**RHTO_08083 (Stress responsive A/B barrel domain containing protein) in Rhodotorula toruloides**

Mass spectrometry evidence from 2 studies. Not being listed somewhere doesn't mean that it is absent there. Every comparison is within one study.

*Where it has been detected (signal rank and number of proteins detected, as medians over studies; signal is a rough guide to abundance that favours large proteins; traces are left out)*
  cultured cells: #480 of 3100 (1 study)

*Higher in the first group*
  xylose vs glucose as sole carbon source, in Rhodotorula toruloides CBS 14 cells grown in batch bioreactor cultures under nitrogen limitation: 14× (n=3)

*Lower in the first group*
  120 h stationary phase vs 48 h exponential phase, in Rhodotorula toruloides cells grown on xylose in batch bioreactors: 1.7× (n=3)
  168 h late stationary phase vs 48 h exponential phase, in Rhodotorula toruloides cells grown on xylose in batch bioreactors: 2.6× (n=3)